Title: LOC100785606 (Enoyl-[acyl-carrier-protein] reductase [NADH], chloroplastic), Glycine max

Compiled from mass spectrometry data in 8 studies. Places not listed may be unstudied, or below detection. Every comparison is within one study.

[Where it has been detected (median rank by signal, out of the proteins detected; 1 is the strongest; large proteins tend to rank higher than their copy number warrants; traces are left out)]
• seed; rank 340 of 3500 (1 study)
• leaf; rank 410 of 1800 (3 studies, 170 to 600)
• alternative protein food; rank 690 of 4300 (1 study)
• root; rank 820 of 5500 (1 study)
• tempeh (microbial community with Glycine max); rank 490 of 1100 (1 study)
• leaf (Glycine max with Tetranychus urticae); rank 470 of 840 (1 study)
• radicle; rank 1000 of 3100 (1 study)
• tofu; rank 750 of 1300 (1 study)
• miso (microbial community with Glycine max); rank 800 of 1200 (1 study)